Title: Sus scrofa XRN2 5'-3' exoribonuclease

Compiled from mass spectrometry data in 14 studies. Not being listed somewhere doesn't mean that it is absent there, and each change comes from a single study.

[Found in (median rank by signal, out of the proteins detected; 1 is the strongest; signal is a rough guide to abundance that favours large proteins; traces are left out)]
  IPEC-J2 cells | no. 640 of 2000 (1 study)
  IPEC-J2 cells (Sus scrofa with Salmonella enterica) | no. 640 of 2100 (1 study)
  endometrium | no. 1200 of 5100 (1 study)
  granulosa cells | no. 1000 of 3700 (2 studies, 620 to 1400)
  pancreatic ductal organoids | no. 1600 of 8300 (1 study)
  peripheral blood mononuclear cells | no. 1100 of 2800 (1 study)
  anterior pituitary cells | no. 1800 of 6400 (1 study)
  stomach fundus | no. 1200 of 2400 (1 study)
  stomach pylorus | no. 1400 of 3000 (1 study)
  pancreas | no. 2500 of 6500 (2 studies, 2200 to 2900)
  liver | no. 2500 of 5600 (1 study)
  jejunum | no. 2000 of 3500 (1 study)
  lung | no. 2800 of 6100 (1 study)
  lung | no. 2600 of 4600 (1 study)
  left atrium | no. 3000 of 5200 (1 study)
  right atrium | no. 3000 of 5200 (1 study)
  right ventricle | no. 3000 of 5000 (1 study)
  left ventricle | no. 3100 of 5000 (1 study)